NCU01468 (Translation initiation factor eIF2B subunit delta), Neurospora crassa [Q7RXW3]

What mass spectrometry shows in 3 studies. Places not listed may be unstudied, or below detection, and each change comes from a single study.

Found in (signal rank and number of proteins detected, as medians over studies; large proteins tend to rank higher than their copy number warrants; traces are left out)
• cultured cells [#630 of 3200 (2 studies, 610 to 640)]
• mycelium [#890 of 3600 (1 study)]
• conidia [#1200 of 3600 (1 study)]